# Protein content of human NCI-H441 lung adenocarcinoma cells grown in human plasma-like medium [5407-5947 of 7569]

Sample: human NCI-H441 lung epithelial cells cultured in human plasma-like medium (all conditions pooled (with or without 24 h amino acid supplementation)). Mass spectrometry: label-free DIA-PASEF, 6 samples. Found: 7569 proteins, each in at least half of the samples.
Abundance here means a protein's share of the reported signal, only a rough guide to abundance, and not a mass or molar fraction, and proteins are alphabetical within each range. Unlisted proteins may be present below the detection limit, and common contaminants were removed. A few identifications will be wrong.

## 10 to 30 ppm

| gene | description |
| --- | --- |
| AAR2 | Protein AAR2 homolog |
| ABCB10 | ATP-binding cassette sub-family B member 10, mitochondrial |
| ABI2 | Abl interactor 2 |
| ABLIM3 | Actin-binding LIM protein 3 |
| ACAD11 | Acyl-CoA dehydrogenase family member 11 |
| ACTR8 | Actin-related protein 8 |
| ADAT1 | tRNA-specific adenosine deaminase 1 |
| ADH1C | Alcohol dehydrogenase 1C |
| AFTPH | Aftiphilin |
| AGR3 | Anterior gradient protein 3 |
| AHCYL2 | Adenosylhomocysteinase 3 |
| AKT2 | RAC-beta serine/threonine-protein kinase |
| ALG13 | UDP-N-acetylglucosamine transferase subunit ALG13 |
| ANAPC10 | Anaphase-promoting complex subunit 10 |
| ANKMY2 | Ankyrin repeat and MYND domain-containing protein 2 |
| ANKRD27 | Ankyrin repeat domain-containing protein 27 |
| ANKRD50 | Ankyrin repeat domain-containing protein 50 |
| ANKRD52 | Serine/threonine-protein phosphatase 6 regulatory ankyrin repeat subunit C |
| ANXA6 | Annexin A6 |
| AP4S1 | AP-4 complex subunit sigma-1 |
| AP5S1 | AP-5 complex subunit sigma-1 |
| APEX2 | DNA-(apurinic or apyrimidinic site) endonuclease 2 |
| ARB2A | Cotranscriptional regulator ARB2A |
| ARHGEF10L | Rho guanine nucleotide exchange factor 10-like protein |
| ARID4B | AT-rich interactive domain-containing protein 4B |
| ARL13B | ADP-ribosylation factor-like protein 13B |
| ARL15 | ADP-ribosylation factor-like protein 15 |
| ARL6 | ADP-ribosylation factor-like protein 6 |
| ARNT | Aryl hydrocarbon receptor nuclear translocator |
| ASB1 | Ankyrin repeat and SOCS box protein 1 |
| ASB9 | Ankyrin repeat and SOCS box protein 9 |
| ATAD2 | ATPase family AAA domain-containing protein 2 |
| ATG12 | Ubiquitin-like protein ATG12 |
| ATP11C | Phospholipid-transporting ATPase IG |
| ATP2C2 | Calcium-transporting ATPase type 2C member 2 |
| ATXN3 | Ataxin-3 |
| BAD | Bcl2-associated agonist of cell death |
| BAK1 | Bcl-2 homologous antagonist/killer |
| BARD1 | BRCA1-associated RING domain protein 1 |
| BEND3 | BEN domain-containing protein 3 |
| BICDL2 | BICD family-like cargo adapter 2 |
| BIRC5 | Baculoviral IAP repeat-containing protein 5 |
| BLOC1S1 | Biogenesis of lysosome-related organelles complex 1 subunit 1 |
| BLTP3A | Bridge-like lipid transfer protein family member 3A |
| BNIP2 | BCL2/adenovirus E1B 19 kDa protein-interacting protein 2 |
| BOLA3 | BolA-like protein 3 |
| BORCS6 | BLOC-1-related complex subunit 6 |
| BRCA1 | Breast cancer type 1 susceptibility protein |
| BRMS1L | Breast cancer metastasis-suppressor 1-like protein |
| BRPF3 | Bromodomain and PHD finger-containing protein 3 |
| BTBD2 | BTB/POZ domain-containing protein 2 |
| BTN3A3 | Butyrophilin subfamily 3 member A3 |
| BUD23 | 18S rRNA (guanine-N(7))-methyltransferase |
| C19orf47 | Uncharacterized protein C19orf47 |
| C1orf174 | UPF0688 protein C1orf174 |
| C1orf50 | Uncharacterized protein C1orf50 |
| C4A | Complement C4-A |
| C4orf33 | UPF0462 protein C4orf33 |
| C6orf89 | Bombesin receptor-activated protein C6orf89 |
| C9orf78 | Splicing factor C9orf78 |
| CACUL1 | CDK2-associated and cullin domain-containing protein 1 |
| CADPS2 | Calcium-dependent secretion activator 2 |
| CAMLG | Guided entry of tail-anchored proteins factor CAMLG |
| CAMSAP2 | Calmodulin-regulated spectrin-associated protein 2 |
| CASC3 | Protein CASC3 |
| CASP10 | Caspase-10 |
| CASP9 | Caspase-9 |
| CCDC43 | Coiled-coil domain-containing protein 43 |
| CCDC59 | Thyroid transcription factor 1-associated protein 26 |
| CCNC | Cyclin-C |
| CCND1 | G1/S-specific cyclin-D1 |
| CCNDBP1 | Cyclin-D1-binding protein 1 |
| CCNY | Cyclin-Y |
| CD81 | CD81 antigen |
| CD82 | CD82 antigen |
| CDC42BPA | Serine/threonine-protein kinase MRCK alpha |
| CDK13 | Cyclin-dependent kinase 13 |
| CDK16 | Cyclin-dependent kinase 16 |
| CDYL | Chromodomain Y-like protein |
| CEBPB | CCAAT/enhancer-binding protein beta |
| CENPE | Centromere-associated protein E |
| CENPN | Centromere protein N |
| CENPQ | Centromere protein Q |
| CEP170B | Centrosomal protein of 170 kDa protein B |
| CEP192 | Centrosomal protein of 192 kDa |
| CEP250 | Centrosome-associated protein CEP250 |
| CEP41 | Centrosomal protein of 41 kDa |
| CEP43 | Centrosomal protein 43 |
| CEP76 | Centrosomal protein of 76 kDa |
| CHAC2 | Glutathione-specific gamma-glutamylcyclotransferase 2 |
| CHAF1A | Chromatin assembly factor 1 subunit A |
| CHD7 | Chromodomain-helicase-DNA-binding protein 7 |
| CHPF | Chondroitin sulfate synthase 2 |
| CHPF2 | Chondroitin sulfate glucuronyltransferase |
| CIAO2B | Cytosolic iron-sulfur assembly component 2B |
| CINP | Cyclin-dependent kinase 2-interacting protein |
| CISD3 | CDGSH iron-sulfur domain-containing protein 3, mitochondrial |
| CKAP2L | Cytoskeleton-associated protein 2-like |
| CLEC16A | Protein CLEC16A |
| CLK3 | Dual specificity protein kinase CLK3 |
| CLN3 | Battenin |
| CLN6 | Ceroid-lipofuscinosis neuronal protein 6 |
| CLSTN1 | Calsyntenin-1 |
| CMIP | C-Maf-inducing protein |
| CNKSR1 | Connector enhancer of kinase suppressor of ras 1 |
| COA4 | Cytochrome c oxidase assembly factor 4 homolog, mitochondrial |
| COBLL1 | Cordon-bleu protein-like 1 |
| COMMD9 | COMM domain-containing protein 9 |
| COQ7 | NADPH-dependent 3-demethoxyubiquinone 3-hydroxylase, mitochondrial |
| COX18 | Cytochrome c oxidase assembly protein COX18, mitochondrial |
| CRYBG2 | Beta/gamma crystallin domain-containing protein 2 |
| CTTNBP2NL | CTTNBP2 N-terminal-like protein |
| CYFIP2 | Cytoplasmic FMR1-interacting protein 2 |
| CYP1B1 | Cytochrome P450 1B1 |
| DCAF6 | DDB1- and CUL4-associated factor 6 |
| DCUN1D4 | DCN1-like protein 4 |
| DDHD2 | Triacylglycerol hydrolase DDHD2 |
| DDX59 | Probable ATP-dependent RNA helicase DDX59 |
| DEGS1 | Sphingolipid delta(4)-desaturase DES1 |
| DENND2B | DENN domain-containing protein 2B |
| DGAT1 | Diacylglycerol O-acyltransferase 1 |
| DGCR8 | Microprocessor complex subunit DGCR8 |
| DGKE | Diacylglycerol kinase epsilon |
| DGKH | Diacylglycerol kinase eta |
| DHRSX | Polyprenol dehydrogenase |
| DHX40 | Probable ATP-dependent RNA helicase DHX40 |
| DICER1 | Endoribonuclease Dicer |
| DIP2A | Disco-interacting protein 2 homolog A |
| DMXL2 | DmX-like protein 2 |
| DNAAF2 | Protein kintoun |
| DNASE1L1 | Deoxyribonuclease-1-like 1 |
| DOCK6 | Dedicator of cytokinesis protein 6 |
| DSC2 | Desmocollin-2 |
| DTL | Denticleless protein homolog |
| DTWD2 | tRNA-uridine aminocarboxypropyltransferase 2 |
| DVL2 | Segment polarity protein dishevelled homolog DVL-2 |
| DYM | Dymeclin |
| DYNC2H1 | Cytoplasmic dynein 2 heavy chain 1 |
| ECD | Protein ecdysoneless homolog |
| EDEM3 | ER degradation-enhancing alpha-mannosidase-like protein 3 |
| EEF2K | Eukaryotic elongation factor 2 kinase |
| EEF2KMT | Protein-lysine N-methyltransferase EEF2KMT |
| EEIG1 | Early estrogen-induced gene 1 protein |
| EFCAB14 | EF-hand calcium-binding domain-containing protein 14 |
| EHMT1 | Histone-lysine N-methyltransferase EHMT1 |
| ELF1 | ETS-related transcription factor Elf-1 |
| ELL | RNA polymerase II elongation factor ELL |
| ELOVL1 | Very long chain fatty acid elongase 1 |
| ELP6 | Elongator complex protein 6 |
| EP300 | Histone acetyltransferase p300 |
| EPHA1 | Ephrin type-A receptor 1 |
| EPHB3 | Ephrin type-B receptor 3 |
| ERCC5 | DNA excision repair protein ERCC-5 |
| ERCC6 | DNA excision repair protein ERCC-6 |
| ESRRA | Steroid hormone receptor ERR1 |
| ETFRF1 | Electron transfer flavoprotein regulatory factor 1 |
| ETNK1 | Ethanolamine kinase 1 |
| ETS1 | Protein C-ets-1 |
| EXT1 | Exostosin-1 |
| EXT2 | Exostosin-2 |
| F8A1 | 40-kDa huntingtin-associated protein |
| FAM234A | Protein FAM234A |
| FAM3A | Protein FAM3A |
| FAM83B | Protein FAM83B |
| FAM83G | Protein FAM83G |
| FANCD2 | Fanconi anemia group D2 protein |
| FAS | Tumor necrosis factor receptor superfamily member 6 |
| FAT1 | Protocadherin Fat 1 |
| FBXL12 | F-box/LRR-repeat protein 12 |
| FBXL15 | F-box/LRR-repeat protein 15 |
| FBXL19 | F-box/LRR-repeat protein 19 |
| FBXL8 | F-box/LRR-repeat protein 8 |
| FBXO21 | F-box only protein 21 |
| FBXO38 | F-box only protein 38 |
| FBXO42 | F-box only protein 42 |
| FBXO45 | F-box/SPRY domain-containing protein 1 |
| FCSK | L-fucose kinase |
| FGD4 | FYVE, RhoGEF and PH domain-containing protein 4 |
| FHIP2A | FHF complex subunit HOOK interacting protein 2A |
| FHIP2B | FHF complex subunit HOOK-interacting protein 2B |
| FIG4 | Polyphosphoinositide phosphatase |
| FKBP10 | Peptidyl-prolyl cis-trans isomerase FKBP10 |
| FKBP7 | Peptidyl-prolyl cis-trans isomerase FKBP7 |
| FKBPL | FK506-binding protein-like |
| FKRP | Ribitol 5-phosphate transferase FKRP |
| FMNL2 | Formin-like protein 2 |
| FOCAD | Focadhesin |
| FOXP4 | Forkhead box protein P4 |
| FPGS | Folylpolyglutamate synthase, mitochondrial |
| FRMD5 | FERM domain-containing protein 5 |
| FUT3 | 3-galactosyl-N-acetylglucosaminide 4-alpha-L-fucosyltransferase FUT3 |
| G6PC3 | Glucose-6-phosphatase 3 |
| GALNT14 | Polypeptide N-acetylgalactosaminyltransferase 14 |
| GATC | Glutamyl-tRNA(Gln) amidotransferase subunit C, mitochondrial |
| GDA | Guanine deaminase |
| GDAP2 | Ganglioside-induced differentiation-associated protein 2 |
| GDPD3 | Lysophospholipase D GDPD3 |
| GEMIN8 | Gem-associated protein 8 |
| GGACT | Gamma-glutamylaminecyclotransferase |
| GK | Glycerol kinase |
| GLT8D1 | Glycosyltransferase 8 domain-containing protein 1 |
| GMEB1 | Glucocorticoid modulatory element-binding protein 1 |
| GORASP1 | Golgi reassembly-stacking protein 1 |
| GPA33 | Cell surface A33 antigen |
| GPATCH1 | G patch domain-containing protein 1 |
| GPR180 | Integral membrane protein GPR180 |
| GRAMD2B | GRAM domain-containing protein 2B |
| GRB7 | Growth factor receptor-bound protein 7 |
| GSE1 | Genetic suppressor element 1 |
| GTF2H3 | General transcription factor IIH subunit 3 |
| HAUS1 | HAUS augmin-like complex subunit 1 |
| HAUS6 | HAUS augmin-like complex subunit 6 |
| HEATR5A | HEAT repeat-containing protein 5A |
| HEATR6 | HEAT repeat-containing protein 6 |
| HELZ | Probable helicase with zinc finger domain |
| HERPUD1 | Homocysteine-responsive endoplasmic reticulum-resident ubiquitin-like domain member 1 protein |
| HJURP | Holliday junction recognition protein |
| HMCES | Abasic site processing protein HMCES |
| HMG20A | High mobility group protein 20A |
| HOOK2 | Protein Hook homolog 2 |
| HPSE | Heparanase |
| ICA1 | Islet cell autoantigen 1 |
| IDS | Iduronate 2-sulfatase |
| IFRD1 | Interferon-related developmental regulator 1 |
| IFRD2 | Interferon-related developmental regulator 2 |
| IL13RA1 | Interleukin-13 receptor subunit alpha-1 |
| IL18R1 | Interleukin-18 receptor 1 |
| IMMP2L | Mitochondrial inner membrane protease subunit 2 |
| INPP4A | Inositol polyphosphate-4-phosphatase type I A |
| INPP5F | Phosphatidylinositide phosphatase SAC2 |
| INTS14 | Integrator complex subunit 14 |
| INTS15 | Integrator complex subunit 15 |
| IP6K1 | Inositol hexakisphosphate kinase 1 |
| IQGAP2 | Ras GTPase-activating-like protein IQGAP2 |
| IREB2 | Iron-responsive element-binding protein 2 |
| IRF9 | Interferon regulatory factor 9 |
| ISYNA1 | Inositol-3-phosphate synthase 1 |
| ITPRIPL2 | Inositol 1,4,5-trisphosphate receptor-interacting protein-like 2 |
| JADE2 | E3 ubiquitin-protein ligase Jade-2 |
| JRKL | Jerky protein homolog-like |
| JUND | Transcription factor JunD |
| KANK2 | KN motif and ankyrin repeat domain-containing protein 2 |
| KANSL3 | KAT8 regulatory NSL complex subunit 3 |
| KAT14 | Cysteine-rich protein 2-binding protein |
| KAT2A | Histone acetyltransferase KAT2A |
| KATNB1 | Katanin p80 WD40 repeat-containing subunit B1 |
| KBTBD2 | Kelch repeat and BTB domain-containing protein 2 |
| KBTBD6 | Kelch repeat and BTB domain-containing protein 6 |
| KCMF1 | E3 ubiquitin-protein ligase KCMF1 |
| KCNAB2 | Voltage-gated potassium channel subunit beta-2 |
| KDM1B | Lysine-specific histone demethylase 2 |
| KDM2B | Lysine-specific demethylase 2B |
| KHDC4 | KH homology domain-containing protein 4 |
| KHNYN | Protein KHNYN |
| KIAA1671 | Uncharacterized protein KIAA1671 |
| KIF13A | Kinesin-like protein KIF13A |
| KIF14 | Kinesin-like protein KIF14 |
| KIF20A | Kinesin-like protein KIF20A |
| KIN | DNA/RNA-binding protein KIN17 |
| KLK6 | Kallikrein-6 |
| KMT2A | Histone-lysine N-methyltransferase 2A |
| KYAT1 | Kynurenine--oxoglutarate transaminase 1 |
| LAMB2 | Laminin subunit beta-2 |
| LARP1B | La-related protein 1B |
| LGALS9 | Galectin-9 |
| LIN9 | Protein lin-9 homolog |
| LMBRD2 | G-protein coupled receptor-associated protein LMBRD2 |
| LPGAT1 | Acyl-CoA:lysophosphatidylglycerol acyltransferase 1 |
| LRCH3 | DISP complex protein LRCH3 |
| LRRC8D | Volume-regulated anion channel subunit LRRC8D |
| LUM | Lumican |
| MACC1 | Metastasis-associated in colon cancer protein 1 |
| MAEA | E3 ubiquitin-protein transferase MAEA |
| MAF1 | Repressor of RNA polymerase III transcription MAF1 homolog |
| MANEAL | Glycoprotein endo-alpha-1,2-mannosidase-like protein |
| MAP2 | Microtubule-associated protein 2 |
| MAP3K2 | Mitogen-activated protein kinase kinase kinase 2 |
| MAP4K3 | Mitogen-activated protein kinase kinase kinase kinase 3 |
| MAPK8 | Mitogen-activated protein kinase 8 |
| MAPKAP1 | Target of rapamycin complex 2 subunit MAPKAP1 |
| MAPRE3 | Microtubule-associated protein RP/EB family member 3 |
| MARCHF6 | E3 ubiquitin-protein ligase MARCHF6 |
| MB | Myoglobin |
| MBIP | MAP3K12-binding inhibitory protein 1 |
| MBLAC2 | Acyl-coenzyme A thioesterase MBLAC2 |
| MCFD2 | Multiple coagulation factor deficiency protein 2 |
| MCRIP2 | MAPK regulated corepressor interacting protein 2 |
| MCUB | Calcium uniporter regulatory subunit MCUb, mitochondrial |
| MED13 | Mediator of RNA polymerase II transcription subunit 13 |
| MED24 | Mediator of RNA polymerase II transcription subunit 24 |
| MEGF9 | Multiple epidermal growth factor-like domains protein 9 |
| METAP1D | Methionine aminopeptidase 1D, mitochondrial |
| MFSD1 | Lysosomal dipeptide transporter MFSD1 |
| MKRN2 | E3 ubiquitin-protein ligase makorin-2 |
| MLST8 | Target of rapamycin complex subunit LST8 |
| MPHOSPH8 | M-phase phosphoprotein 8 |
| MRM2 | rRNA methyltransferase 2, mitochondrial |
| MRPL42 | Large ribosomal subunit protein mL42 |
| MRPS10 | Small ribosomal subunit protein uS10m |
| MSRA | Mitochondrial peptide methionine sulfoxide reductase |
| MTM1 | Myotubularin |
| MTMR12 | Myotubularin-related protein 12 |
| MTRES1 | Mitochondrial transcription rescue factor 1 |
| MUC16 | Mucin-16 |
| MUS81 | Structure-specific endonuclease subunit MUS81 |
| MYEF2 | Myelin expression factor 2 |
| NADK | NAD kinase |
| NAGPA | N-acetylglucosamine-1-phosphodiester alpha-N-acetylglucosaminidase |
| NAT14 | Probable N-acetyltransferase 14 |
| NAV2 | Neuron navigator 2 |
| NAXD | ATP-dependent (S)-NAD(P)H-hydrate dehydratase |
| NBEAL1 | Neurobeachin-like protein 1 |
| NDE1 | Nuclear distribution protein nudE homolog 1 |
| NEDD1 | Protein NEDD1 |
| NEIL2 | Endonuclease 8-like 2 |
| NF2 | Merlin |
| NFRKB | Nuclear factor related to kappa-B-binding protein |
| NKAP | NF-kappa-B-activating protein |
| NOCT | Nocturnin |
| NOL12 | Nucleolar protein 12 |
| NPRL3 | GATOR1 complex protein NPRL3 |
| NSD3 | Histone-lysine N-methyltransferase NSD3 |
| OASL | 2'-5'-oligoadenylate synthase-like protein |
| OTUD7B | OTU domain-containing protein 7B |
| PABIR2 | PABIR family member 2 |
| PACC1 | Proton-activated chloride channel |
| PAFAH2 | Platelet-activating factor acetylhydrolase 2, cytoplasmic |
| PAG1 | Phosphoprotein associated with glycosphingolipid-enriched microdomains 1 |
| PARP10 | Protein mono-ADP-ribosyltransferase PARP10 |
| PASK | PAS domain-containing serine/threonine-protein kinase |
| PAX9 | Paired box protein Pax-9 |
| PAXIP1 | PAX-interacting protein 1 |
| PDCD2 | Programmed cell death protein 2 |
| PDCD7 | Programmed cell death protein 7 |
| PEX12 | Peroxisome assembly protein 12 |
| PEX2 | Peroxisome biogenesis factor 2 |
| PEX26 | Peroxisome assembly protein 26 |
| PI3 | Elafin |
| PIEZO1 | Piezo-type mechanosensitive ion channel component 1 |
| PIGN | GPI ethanolamine phosphate transferase 1 |
| PIGW | Glucosaminyl-phosphatidylinositol-acyltransferase PIGW |
| PITPNM3 | Membrane-associated phosphatidylinositol transfer protein 3 |
| PKP1 | Plakophilin-1 |
| PLAAT3 | Phospholipase A and acyltransferase 3 |
| PLAUR | Urokinase plasminogen activator surface receptor |
| PLD1 | Phospholipase D1 |
| PLEK2 | Pleckstrin-2 |
| PLEKHA1 | Pleckstrin homology domain-containing family A member 1 |
| PLXNA1 | Plexin-A1 |
| PMS1 | PMS1 protein homolog 1 |
| PMS2 | Mismatch repair endonuclease PMS2 |
| POLR2D | DNA-directed RNA polymerase II subunit RPB4 |
| POMGNT1 | Protein O-linked-mannose beta-1,2-N-acetylglucosaminyltransferase 1 |
| POMP | Proteasome maturation protein |
| PPP1R12B | Protein phosphatase 1 regulatory subunit 12B |
| PPP2R5C | Serine/threonine-protein phosphatase 2A 56 kDa regulatory subunit gamma isoform |
| PRKAB2 | 5'-AMP-activated protein kinase subunit beta-2 |
| PRMT7 | Protein arginine N-methyltransferase 7 |
| PRUNE1 | Exopolyphosphatase PRUNE1 |
| PRXL2C | Peroxiredoxin-like 2C |
| PTAR1 | Protein prenyltransferase alpha subunit repeat-containing protein 1 |
| PTK2B | Protein-tyrosine kinase 2-beta |
| PTPN3 | Tyrosine-protein phosphatase non-receptor type 3 |
| PTPRK | Receptor-type tyrosine-protein phosphatase kappa |
| PXMP4 | Peroxisomal membrane protein 4 |
| PYCARD | Apoptosis-associated speck-like protein containing a CARD |
| PYROXD1 | Pyridine nucleotide-disulfide oxidoreductase domain-containing protein 1 |
| QRSL1 | Glutamyl-tRNA(Gln) amidotransferase subunit A, mitochondrial |
| RAB24 | Ras-related protein Rab-24 |
| RAB31 | Ras-related protein Rab-31 |
| RAB3A | Ras-related protein Rab-3A |
| RABGAP1L | Rab GTPase-activating protein 1-like |
| RAC3 | Ras-related C3 botulinum toxin substrate 3 |
| RAD51C | DNA repair protein RAD51 homolog 3 |
| RAD54B | DNA repair and recombination protein RAD54B |
| RALGAPA2 | Ral GTPase-activating protein subunit alpha-2 |
| RAMACL/RAMAC | RNA guanine-N7 methyltransferase-activating subunit-like protein |
| RBBP8 | DNA endonuclease RBBP8 |
| RBKS | Ribokinase |
| RBM15B | Putative RNA-binding protein 15B |
| RBPMS | RNA-binding protein with multiple splicing |
| REEP3 | Receptor expression-enhancing protein 3 |
| RETREG2 | Reticulophagy regulator 2 |
| RFK | Riboflavin kinase |
| RHBDD1 | Rhomboid-related protein 4 |
| RHOB | Rho-related GTP-binding protein RhoB |
| RICTOR | Rapamycin-insensitive companion of mTOR |
| RILPL1 | RILP-like protein 1 |
| RIOK1 | Serine/threonine-protein kinase RIO1 |
| RIOK2 | Serine/threonine-protein kinase RIO2 |
| RMND5A | E3 ubiquitin-protein transferase RMND5A |
| RNF123 | E3 ubiquitin-protein ligase RNF123 |
| RNF181 | E3 ubiquitin-protein ligase RNF181 |
| ROR1 | Inactive tyrosine-protein kinase transmembrane receptor ROR1 |
| RPS6KA5 | Ribosomal protein S6 kinase alpha-5 |
| RRP36 | Ribosomal RNA processing protein 36 homolog |
| RSBN1L | Lysine-specific demethylase RSBN1L |
| RSPRY1 | RING finger and SPRY domain-containing protein 1 |
| RTKN | Rhotekin |
| SAP130 | Histone deacetylase complex subunit SAP130 |
| SCAF1 | Splicing factor, arginine/serine-rich 19 |
| SCRN2 | Secernin-2 |
| SCYL3 | Protein-associating with the carboxyl-terminal domain of ezrin |
| SDHAF3 | Succinate dehydrogenase assembly factor 3, mitochondrial |
| SEL1L3 | Protein sel-1 homolog 3 |
| SELENOS | Selenoprotein S |
| SEMA7A | Semaphorin-7A |
| SEPTIN6 | Septin-6 |
| SFXN5 | Sideroflexin-5 |
| SH2B1 | SH2B adapter protein 1 |
| SH3RF2 | E3 ubiquitin-protein ligase SH3RF2 |
| SIRT6 | NAD-dependent protein deacylase sirtuin-6 |
| SKA2 | Spindle and kinetochore-associated protein 2 |
| SLAIN2 | SLAIN motif-containing protein 2 |
| SLC12A4 | Solute carrier family 12 member 4 |
| SLC12A7 | Solute carrier family 12 member 7 |
| SLC17A5 | Sialin |
| SLC25A14 | Brain mitochondrial carrier protein 1 |
| SLC25A16 | Solute carrier family 25 member 16 |
| SLC25A32 | Solute carrier family 25 member 32 |
| SLC25A46 | Mitochondrial outer membrane protein SLC25A46 |
| SLC27A3 | Long-chain fatty acid transport protein 3 |
| SLC35C1 | GDP-fucose transporter 1 |
| SLC35E2B | Solute carrier family 35 member E2B |
| SLC39A10 | Zinc transporter ZIP10 |
| SLC6A9 | Sodium- and chloride-dependent glycine transporter 1 |
| SLC7A6OS | Probable RNA polymerase II nuclear localization protein SLC7A6OS |
| SLC9A6 | Sodium/hydrogen exchanger 6 |
| SMARCAL1 | SWI/SNF-related matrix-associated actin-dependent regulator of chromatin subfamily A-like protein 1 |
| SMG5 | Nonsense-mediated mRNA decay factor SMG5 |
| SNX14 | Sorting nexin-14 |
| SNX30 | Sorting nexin-30 |
| SORBS3 | Vinexin |
| SP1 | Transcription factor Sp1 |
| SP3 | Transcription factor Sp3 |
| SPECC1 | Cytospin-B |
| SPG11 | Spatacsin |
| SPPL2B | Signal peptide peptidase-like 2B |
| SRXN1 | Sulfiredoxin-1 |
| STAMBPL1 | AMSH-like protease |
| STEEP1 | STING ER exit protein |
| STK11IP | Serine/threonine-protein kinase 11-interacting protein |
| STK32C | Serine/threonine-protein kinase 32C |
| STK38L | Serine/threonine-protein kinase 38-like |
| STK4 | Serine/threonine-protein kinase 4 |
| STRADA | STE20-related kinase adapter protein alpha |
| STXBP5 | Syntaxin-binding protein 5 |
| STYX | Serine/threonine/tyrosine-interacting protein |
| SUCO | SUN domain-containing ossification factor |
| SUMF1 | Formylglycine-generating enzyme |
| SUOX | Sulfite oxidase, mitochondrial |
| SYTL5 | Synaptotagmin-like protein 5 |
| TAF3 | Transcription initiation factor TFIID subunit 3 |
| TANGO2 | Transport and Golgi organization protein 2 homolog |
| TANGO6 | Transport and Golgi organization protein 6 homolog |
| TAPT1 | Transmembrane anterior posterior transformation protein 1 homolog |
| TARS3 | Threonine--tRNA ligase 2, cytoplasmic |
| TBC1D13 | TBC1 domain family member 13 |
| TBC1D17 | TBC1 domain family member 17 |
| TBCEL | Tubulin-specific chaperone cofactor E-like protein |
| TC2N | Tandem C2 domains nuclear protein |
| TCF20 | Transcription factor 20 |
| TEP1 | Telomerase protein component 1 |
| TESC | Calcineurin B homologous protein 3 |
| TIAM1 | Rho guanine nucleotide exchange factor TIAM1 |
| TLCD4 | TLC domain-containing protein 4 |
| TMCO4 | Transmembrane and coiled-coil domain-containing protein 4 |
| TMEM102 | Transmembrane protein 102 |
| TMEM126B | Complex I assembly factor TMEM126B, mitochondrial |
| TMEM131 | Transmembrane protein 131 |
| TMEM161B | Transmembrane protein 161B |
| TMEM168 | Transmembrane protein 168 |
| TMEM186 | Transmembrane protein 186 |
| TMEM39B | Transmembrane protein 39B |
| TMEM59 | Transmembrane protein 59 |
| TMSB10 | Thymosin beta-10 |
| TOP3A | DNA topoisomerase 3-alpha |
| TOPBP1 | DNA topoisomerase 2-binding protein 1 |
| TP53BP2 | Apoptosis-stimulating of p53 protein 2 |
| TPRG1L | Tumor protein p63-regulated gene 1-like protein |
| TPRKB | EKC/KEOPS complex subunit TPRKB |
| TRAF4 | TNF receptor-associated factor 4 |
| TRIM14 | Tripartite motif-containing protein 14 |
| TRIM65 | E3 ubiquitin-protein ligase TRIM65 |
| TRMT2B | tRNA (uracil-5-)-methyltransferase homolog B |
| TRMT61B | tRNA (adenine(58)-N(1))-methyltransferase, mitochondrial |
| TRPM4 | Transient receptor potential cation channel subfamily M member 4 |
| TSC22D4 | TSC22 domain family protein 4 |
| TTC39C | Tetratricopeptide repeat protein 39C |
| TTI2 | TELO2-interacting protein 2 |
| TTK | Dual specificity protein kinase TTK |
| TTN | Titin |
| TUBB6 | Tubulin beta-6 chain |
| TUT1 | Speckle targeted PIP5K1A-regulated poly(A) polymerase |
| TYMS | Thymidylate synthase |
| TYW1 | S-adenosyl-L-methionine-dependent tRNA 4-demethylwyosine synthase TYW1 |
| UBAC1 | Ubiquitin-associated domain-containing protein 1 |
| UBE2B | Ubiquitin-conjugating enzyme E2 B |
| UBL3 | Ubiquitin-like protein 3 |
| UEVLD | Ubiquitin-conjugating enzyme E2 variant 3 |
| UHRF2 | E3 ubiquitin-protein ligase UHRF2 |
| UNC13B | Protein unc-13 homolog B |
| UNK | RING finger protein unkempt homolog |
| UPRT | Uracil phosphoribosyltransferase homolog |
| URGCP | Up-regulator of cell proliferation |
| USP16 | Ubiquitin carboxyl-terminal hydrolase 16 |
| USP34 | Ubiquitin carboxyl-terminal hydrolase 34 |
| USP6NL | USP6 N-terminal-like protein |
| UXS1 | UDP-glucuronic acid decarboxylase 1 |
| VHL | von Hippel-Lindau disease tumor suppressor |
| VPS39 | Vam6/Vps39-like protein |
| VPS8 | Vacuolar protein sorting-associated protein 8 homolog |
| VRK3 | Serine/threonine-protein kinase VRK3 |
| WAC | WW domain-containing adapter protein with coiled-coil |
| WASHC3 | WASH complex subunit 3 |
| WDR24 | GATOR2 complex protein WDR24 |
| WDR41 | WD repeat-containing protein 41 |
| WDR45 | WD repeat domain phosphoinositide-interacting protein 4 |
| WDR54 | WD repeat-containing protein 54 |
| XRCC3 | DNA repair protein XRCC3 |
| YEATS2 | YEATS domain-containing protein 2 |
| YIPF2 | Protein YIPF2 |
| YOD1 | Ubiquitin thioesterase OTU1 |
| ZC3H7A | Zinc finger CCCH domain-containing protein 7A |
| ZFP36L2 | mRNA decay activator protein ZFP36L2 |
| ZFYVE26 | Zinc finger FYVE domain-containing protein 26 |
| ZGPAT | Zinc finger CCCH-type with G patch domain-containing protein |
| ZHX2 | Zinc fingers and homeoboxes protein 2 |
| ZNF106 | Zinc finger protein 106 |
| ZNF22 | Zinc finger protein 22 |
| ZNF230 | Zinc finger protein 230 |
| ZNF280C | Zinc finger protein 280C |
| ZNF384 | Zinc finger protein 384 |
| ZNF428 | Zinc finger protein 428 |
| ZNF629 | Zinc finger protein 629 |
| ZNF66 | Zinc finger protein 66 |
| ZNF770 | Zinc finger protein 770 |
| ZNF830 | Zinc finger protein 830 |
| ZNHIT6 | Box C/D snoRNA protein 1 |
| ZWINT | Outer kinetochore KNL1 complex subunit ZWINT |
| ZYG11B | Protein zyg-11 homolog B |